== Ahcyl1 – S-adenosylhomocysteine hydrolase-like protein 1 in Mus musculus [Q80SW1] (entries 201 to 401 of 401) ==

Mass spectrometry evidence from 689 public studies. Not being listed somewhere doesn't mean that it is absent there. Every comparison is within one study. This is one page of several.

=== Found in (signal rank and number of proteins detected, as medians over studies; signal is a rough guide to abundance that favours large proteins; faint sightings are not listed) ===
- osteoclasts: #1700 of 3400 (1 study)
- macrophages: #2200 of 5500 (2 studies, 1800 to 2600)
- distal colon: #2300 of 6000 (1 study)
- bone marrow pro/pre-B cells: #1900 of 4200 (1 study)
- embryonic stem cells: #2100 of 5100 (20 studies, middle half 1800 to 2400)
- gastric epithelial cells: #2000 of 4400 (1 study)
- marginal zone B cells: #2100 of 4900 (1 study)
- pluripotent stem cells: #2500 of 7000 (1 study)
- splenic marginal zone B cells: #2100 of 4900 (1 study)
- Hoxb8-derived macrophages: #2200 of 5100 (2 studies, 1100 to 3200)
- reticulocytes: #1600 of 2700 (1 study)
- granulosa cells: #1700 of 3200 (1 study)
- Paneth cells (Mus musculus with Salmonella enterica): #2100 of 4600 (1 study)
- BMA3.1A7 cells: #2300 of 5500 (1 study)
- tendon: #1700 of 3000 (2 studies, 1600 to 1800)
- hematopoietic progenitor cells: #2500 of 6600 (1 study)
- morula: #2100 of 4300 (2 studies, 620 to 3500)
- left ventricle: #2200 of 4900 (4 studies, 1600 to 2500)
- inhibitory forebrain neurons: #2000 of 3800 (1 study)
- CD8+ T cells: #2700 of 6900 (8 studies, middle half 1600 to 3100)
- jejunum: #2400 of 5400 (3 studies, 730 to 2900)
- 8-cell embryo: #2000 of 3900 (2 studies, 860 to 3200)
- ileum: #2600 of 6100 (1 study)
- naive CD4+ T cells: #2100 of 4200 (2 studies, 1700 to 2600)
- primary myoblasts: #2600 of 6000 (1 study)
- skeletal muscle: #2100 of 3900 (6 studies, 1500 to 2600)
- AML cells: #2500 of 5600 (1 study)
- colon epithelial cells: #2600 of 5800 (4 studies, 1800 to 3600)
- peritoneal macrophages: #2800 of 6800 (1 study)
- retinal progenitor cells: #2300 of 4700 (1 study)
- Hoxb8-derived neutrophils: #2100 of 3900 (1 study)
- thymus: #3000 of 7800 (3 studies, 1600 to 3200)
- right ventricle: #2400 of 4900 (3 studies, 1500 to 2400)
- muscle-tendon junction: #2000 of 3400 (1 study)
- blood myeloid cells: #2700 of 6000 (1 study)
- naive CD8+ T cells: #2400 of 4700 (2 studies, 2300 to 2500)
- proximal colon: #2700 of 5900 (1 study)
- activated B cells: #3100 of 7800 (2 studies, 2600 to 3600)
- MII oocytes: #2600 of 5200 (3 studies, 400 to 3000)
- subcutaneous white adipose tissue: #2800 of 6100 (3 studies, 2300 to 3900)
- alveolar type 2 cells: #2200 of 3700 (1 study)
- hepatocytes: #2300 of 3900 (5 studies, 910 to 3600)
- prostate: #2000 of 3100 (2 studies, 1800 to 2200)
- late 2-cell embryo: #2700 of 5200 (2 studies, 2600 to 2800)
- epididymal white adipose tissue: #2600 of 4800 (5 studies, 860 to 3700)
- late 1-cell embryo: #2700 of 5200 (2 studies, 2500 to 2900)
- intestinal epithelial cells: #3200 of 7300 (1 study)
- bone marrow-derived dendritic cells: #2100 of 3200 (1 study)
- neuroblastoma tumor: #3400 of 8200 (2 studies, 1400 to 5500)
- fetal liver HSPCs: #2400 of 3800 (1 study)
- Neuro-2a cells: #3300 of 7200 (2 studies, 2300 to 4300)
- CGR8 cells: #3100 of 6000 (1 study)
- bEnd.3 cells: #2900 of 5300 (2 studies, 2600 to 3200)
- gonadal white adipocytes: #3600 of 7600 (1 study)
- mast cells: #3400 of 6600 (1 study)
- peritoneal exudate cells: #2900 of 4700 (1 study)
- gonadal adipose tissue: #3500 of 6400 (1 study)
- soleus muscle: #3100 of 5000 (3 studies, 2300 to 3100)
- cardiomyocytes: #3400 of 5800 (2 studies, 3100 to 3700)
- J774A.1 cells: #3500 of 5900 (1 study)
- colon epithelium (Mus musculus with Citrobacter rodentium): #3600 of 6300 (1 study)
- spleen B cells: #3500 of 5900 (2 studies, 3300 to 3700)
- B16-F10 cells: #3900 of 7400 (1 study)
- pancreatic epithelial cells: #3400 of 5400 (1 study)
- peritoneal mast cells: #3200 of 4700 (1 study)
- MEF cells: #3400 of 5100 (1 study)
- cytotoxic T cells: #4000 of 6700 (4 studies, 1800 to 4700)
- large intestine: #4300 of 7300 (1 study)
- splenic red pulp macrophages: #4300 of 6400 (1 study)

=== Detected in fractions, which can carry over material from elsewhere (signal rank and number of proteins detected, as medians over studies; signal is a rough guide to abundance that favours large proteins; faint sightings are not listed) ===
- Melan-A cells, extracellular vesicles: #39 of 830 (1 study)
- cerebellum, synaptic membranes: #92 of 3000 (1 study)
- inferior colliculus, synaptosome-enriched P2 fraction: #130 of 4700 (1 study)
- brain, membranes: #140 of 3900 (3 studies, 91 to 290)
- brain, synaptoneurosomes: #170 of 4300 (1 study)
- cerebral cortex, synaptoneurosomes: #210 of 5500 (2 studies, 170 to 240)
- cerebral cortex, synaptosomes: #250 of 8100 (1 study)
- lung, extracellular vesicles: #170 of 3600 (1 study)
- GT1-7 cells, mitochondria: #170 of 3400 (1 study)
- hippocampus, FACS-sorted mossy fiber synaptosomes: #160 of 2400 (1 study)
- hippocampus, synaptosomes: #230 of 5000 (3 studies, 210 to 250)
- brain, RNA-bound proteins (XRNAX): #88 of 670 (1 study)
- striatum, synaptic membranes: #190 of 2700 (2 studies, 100 to 270)
- synaptosomes: #180 of 2300 (2 studies, 180 to 190)
- spinal cord, insoluble fraction: #250 of 3800 (1 study)
- brain, mitochondria: #190 of 2400 (3 studies, 180 to 290)
- hippocampus, synaptic membranes: #220 of 2900 (1 study)
- hippocampus, cytosol: #380 of 7800 (1 study)
- GT1-7 cells, light organelle pellet: #260 of 3500 (1 study)
- brain endothelial cells, extracellular vesicles: #320 of 4900 (1 study)
- brain, extracellular vesicles: #160 of 1300 (5 studies, 57 to 370)
- brain, synaptosomes: #200 of 1800 (1 study)
- striatum, synaptosomes: #420 of 7800 (1 study)
- cerebral cortex, cytosol: #440 of 8200 (1 study)
- prefrontal cortex, synaptic membranes: #280 of 3100 (1 study)
- cultured cancer cell lines, extracellular vesicles: #190 of 1400 (1 study)
- MH-S cells, extracellular vesicles: #370 of 4300 (1 study)
- brain and spinal cord, myelin: #370 of 4400 (1 study)
- cerebral cortex, synaptic membranes: #190 of 1100 (1 study)
- striatum, crude synaptosomes: #170 of 830 (1 study)
- hippocampus, soluble fraction: #230 of 1500 (1 study)
- striatum, extracellular vesicles: #170 of 790 (1 study)
- retina, membranes: #390 of 4200 (1 study)
- frontal cortex, synaptosomes: #350 of 2800 (1 study)
- primary myoblasts, cytoplasm: #470 of 3800 (1 study)
- cerebral cortex, synaptic fraction: #320 of 1700 (1 study)
- forebrain, integral membranes: #350 of 1900 (1 study)
- MIN6 cells, extracellular vesicles: #260 of 1100 (1 study)
- E0771 LM2 cells, plasma membrane: #460 of 3300 (1 study)
- brain, myelin: #320 of 1600 (1 study)
- mesothelial cells, cytosol: #550 of 4200 (1 study)
- hepatic stellate cells, cytosol: #510 of 3100 (1 study)
- T-cell blasts, T-cell immunological synaptosomes: #550 of 3300 (1 study)
- liver, post-nuclear supernatant: #610 of 3800 (1 study)
- liver, extracellular matrix: #540 of 2800 (1 study)
- T-cell blasts, exosomes: #600 of 3500 (1 study)
- MC3T3-E1 cells, matrix vesicles: #420 of 1600 (1 study)
- small intestinal epithelial cells, cytosol: #820 of 4900 (1 study)
- C2C12 cells, cytoplasm: #970 of 6900 (1 study)
- embryonic fibroblasts, cytoplasm: #550 of 2000 (1 study)
- astrocytes, culture medium: #820 of 3400 (1 study)
- embryonic fibroblasts, membranes: #860 of 3700 (1 study)
- retina photoreceptor segments, photoreceptor segments: #790 of 3000 (1 study)
- retina outer nuclear layer, outer nuclear layer: #830 of 3200 (1 study)
- cortical neuron soma, soma: #1300 of 5800 (1 study)
- mesothelial cells, membranes: #1300 of 6000 (1 study)
- small intestinal epithelial cells, membranes: #1400 of 6400 (1 study)
- heart left ventricle, soluble fraction: #1100 of 3800 (1 study)
- cortical neuron neurites, neurites: #1200 of 4500 (1 study)
- liver, cytoplasm: #1400 of 6600 (1 study)
- stem cells, chromatin: #1200 of 4600 (1 study)
- hepatic stellate cells, membranes: #1100 of 3900 (1 study)
- brain microvessels, microvascular fragments: #1900 of 9100 (1 study)
- bone marrow, cytoplasm: #2200 of 8000 (1 study)

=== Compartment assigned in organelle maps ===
- actin-binding proteins: cortical neurons, primary neurons
- cytoplasm: liver

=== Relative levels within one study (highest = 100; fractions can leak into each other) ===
- brain 100, kidney 18, liver 14
- lung 100, spleen 56, thymus 52, kidney 29
- brain 100, kidney 34, liver 25
- brain 100, kidney 17, gonadal adipose tissue 15, subcutaneous white adipose tissue 13, down to liver 8
- fractions of neural stem cells: cytosol 100, whole 64, nucleus 14
- fractions of 4T1 cells: large extracellular vesicles 100, small extracellular vesicles 89, blebbisomes 54, 2800 g pellet 46, down to motile vesicles 34

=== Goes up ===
- MYCi361 vs untreated, both activated, in primary B cells from mouse lymph nodes: 3.1× (n=3)
- anti-IgM (40 h) vs naive, in B cells purified from lymph nodes of adult C57BL/6 mice: 1.8× (n=3)
- leukemia with heterozygous mutant IL7R vs control pro/pre-B cells, in sorted CD45-intermediate B220-intermediate IgM-negative pro- and pre-B cell precursors from bone marrow of mice: 1.8× (n=3)
- leukemia with homozygous mutant IL7R vs control pro/pre-B cells, in sorted CD45-intermediate B220-intermediate IgM-negative pro- and pre-B cell precursors from bone marrow of mice: 1.6× (n=3)
- 4 weeks vs 1 week of age, in brain of C57BL/6J mice: 3.9× (n=9)
- Usp30 knockout vs wild type, both restimulated with anti-CD3 for 4.5 h plus cycloheximide, in in vitro activated cytotoxic T lymphocytes from mouse, maintained in IL-2: 1.7× (n=4)
- differentiated enterocyte-like state (Wnt inhibition with IWP-2) vs crypt-like state (Wnt stimulation with CHIR99021), in mini-gut organoids grown from mouse Lgr5+ intestinal stem cells in Matrigel: 2.4× (n=3)
- differentiated (Wnt inhibition, IWP-2) vs crypt-like (Wnt stimulation, CHIR99021), in mini-gut organoids grown in Matrigel from mouse Lgr5+ intestinal stem cells: 2.4× (n=3)
- 4 weeks vs 1 week of age, in kidney of C57BL/6J mice: 1.7× (n=10)
- 4 weeks vs 1 week of age, in liver of C57BL/6J mice: 1.5× (n=10)
- hepatocyte-specific Atg7 knockout vs control, in cytoplasmic fraction of livers from 3-month-old C57BL/6 mice: 1.9×
- hepatocyte Atg7 knockout with p62 S351A vs control, in cytoplasmic fraction of livers from 3-month-old C57BL/6 mice: 1.6×
- HCC recurrence vs no recurrence, in distant normal liver tissue of mice with hepatocellular carcinoma: 1.5× (n=7)
- lorlatinib vs DMSO, in mouse lung tumor-derived cells expressing Eml4-Alk variant 3: 2.1× (n=4)
- Ndufs4 knockout vs non-targeting control, in allograft tumors of mouse melanoma cells grown in C57BL/6 mice: 1.3× (n=4)
- 24 h 2D culture of primary hepatocytes vs whole liver, in primary hepatocytes isolated from liver of adult male C57BL/6NTac mice and 2D-cultured vs liver of adult male C57BL/6NTac mice: 2.2× (n=8)
- cold (5 °C) vs thermoneutral (30 °C), 3 weeks, in subcutaneous white adipose tissue of male C57BL/6J mice: 1.6× (n=5)

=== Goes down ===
- high-fat diet vs normal chow diet, in aorta arch of adult male Ldlr-/- mice: 1.6× (n=5)
- blastocyst vs full-grown oocyte, in blastocysts from C57BL/6J female x PWK/PhJ male mice, cultured in vitro from 8-cell embryos vs full-grown oocytes of C57BL/6J female mice: quantified only in Full-grown oocyte (n=2)
- high-fat diet vs normal chow diet, in interscapular brown adipose tissue of mice: 1.7× (n=4)
- 12 weeks high-fat diet vs chow diet, in wild type, in brown adipose tissue of mice: 1.4× (n=4)
- Ant2 knockout vs wild type, in CD8 T cells from spleen of mice: quantified only in Wild type (n=5)
- unilateral ureteral obstruction vs sham operation, in kidney of adult mice: 2.4× (n=5)
- Apc/Smad4 intestinal cancer cachexia vs wild-type littermates, males, in liver of C57BL/6N-background mice: 1.3× (n=2)
- p62 T352A knock-in vs p62 wild type, both with hepatocyte Atg7 knockout, in cytoplasmic fraction of livers from 3-month-old C57BL/6 mice: 1.7×
- siRNA knockdown vs negative control siRNA, in cultured NG2-positive pericytes from mouse skin: 1.7× (n=3)
- rd10 retinal degeneration vs wild type, in retinas of young adult C57BL/6J mice raised in the dark until P28 then in cyclic light: 1.5× (n=6)
- early diplotene vs late pachytene spermatocytes, in sorted male germ cells from mouse testis: 1.6× (n=3)

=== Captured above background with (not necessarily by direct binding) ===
- astrocyte TurboID pull-down vs tdTomato control pull-down, both PBS-injected, in streptavidin pull-downs of biotinylated proteins from cortex of adult mice with astrocyte-specific AAV expression: 2.9× (n=3)
- astrocyte TurboID endfoot pull-down vs tdTomato control pull-down, both PBS-injected, in streptavidin pull-downs of biotinylated proteins from isolated cortical blood vessels of adult mice with astrocyte-specific AAV expression: 4.1× (n=3)
- astrocyte TurboID endfoot pull-down vs tdTomato control pull-down, both LPS-injected, in streptavidin pull-downs of biotinylated proteins from isolated cortical blood vessels of adult mice with astrocyte-specific AAV expression: 7.3× (n=3)
- anti-RBM5 mouse antibody pull-down vs no-antibody control, R6/2 model, in brain tissue of wild-type and R6/2 Huntington's disease model mice, co-immunoprecipitation: quantified only in HD RBM5 mouse Ab (n=4)
- HOXA5 pull-down vs IgG control, in chromatin immunoprecipitates from formaldehyde-crosslinked lung of C57BL/6N mice: quantified only in HOXA5 (n=4)
- APEX2 labeling vs APEX2-negative control, in streptavidin pull-downs from medial forebrain bundle of adult mice with APEX2 expressed in dopaminergic neurons: 2.7× (n=4)
- GFP-liprin-α1 pull-down vs GFP alone, basal glucose, in anti-GFP pull-downs from mouse MIN6 cells expressing GFP-liprin-α1 vs anti-GFP pull-downs from mouse MIN6 cells expressing GFP: quantified only in Liprin basal (n=3)
- APEX2 labeling vs APEX2-negative control, in streptavidin pull-downs from ventral midbrain of adult mice with APEX2 expressed in dopaminergic neurons: 5.1× (n=4)

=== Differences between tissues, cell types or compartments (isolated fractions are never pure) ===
- MoVes vs small EVs, in extracellular vesicles from mouse 4T1 breast cancer cells: 2.3× lower (n=3)
- MoVes vs large EVs, in extracellular vesicles from mouse 4T1 breast cancer cells: 3.4× lower (n=3)
- brain capillary fraction vs whole brain lysate, in Mus musculus: 1.5× lower (n=4)
- isolated brain endothelial cells vs full brain tissue, in Mus musculus: 3.8× lower (n=4)
- cerebellum vs frontal cortex, in Mus musculus: 1.6× higher (n=8)
- GFP-positive interneurons vs GFP-negative cells, both from sham mice, in Mus musculus: 5.9× lower (n=6)
- GFP-positive interneurons vs GFP-negative cells, both sham, in Mus musculus: 3× lower (n=6)
- kidney vs brain, in Mus musculus: 5.7× lower (n=2)
- kidney vs brain, in Mus musculus: 3× lower (n=2)
- liver vs brain, in Mus musculus: 7.2× lower (n=2)
- liver vs brain, in Mus musculus: 4.1× lower (n=2)
- lung vs kidney, in Mus musculus: 2.8× higher (n=3)
- nucleus vs whole cell input, in mouse neural stem cells: 4.6× lower (n=4)
- nucleus vs cytosol, in mouse neural stem cells: 7.3× lower (n=4)
- TIS vs parental cell lysate, in Mus musculus T-cell blasts: 1.9× higher (n=3)
- exosomes vs parental cell lysate, in Mus musculus T-cell blasts: 2.3× higher (n=3)

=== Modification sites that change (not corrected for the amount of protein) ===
- S2 phosphorylation (Q80SW1): insulin stimulation vs no insulin, both untreated, in 3T3-L1 adipocytes differentiated in culture from fibroblasts: quantified only in control insulin (n=4)
- S2 phosphorylation (Q80SW1): insulin (100 nM, 10 min) vs no insulin, in control cells, in mouse 3T3-L1 adipocytes differentiated in culture: quantified only in control insulin (n=6)
- S2 phosphorylation (Q80SW1): insulin (100 nM, 10 min) vs no insulin, in dexamethasone-treated cells, in mouse 3T3-L1 adipocytes differentiated in culture: quantified only in dex insulin (n=4)
- S2 phosphorylation (Q80SW1): pilocarpine-induced status epilepticus vs mock treatment, both 4 h after, diazepam given to both, in hippocampus of adult male C57BL/6N mice: 1.5× higher (n=4)
- S2 phosphorylation (Q80SW1): pilocarpine-induced status epilepticus vs mock treatment, both 24 h after, diazepam given to both, in hippocampus of adult male C57BL/6N mice: 1.6× higher (n=4)
- S85 phosphorylation (Q80SW1): LY2090314 (100 nM, 20 min) vs DMSO, in mouse 3T3-L1 adipocytes differentiated in culture: quantified only in DMSO control (n=4)
- Y527 phosphotyrosine (Q80SW1): Fgfr2 lacking exon 18 vs full-length Fgfr2, in mouse NMuMG mammary epithelial cells stably expressing the indicated construct: 1.7× higher (n=3)
- Y81 phosphorylation (Q80SW1): chronic insulin vs untreated, both insulin-stimulated, in mouse 3T3-L1 adipocytes differentiated in culture: 3.8× higher (n=4)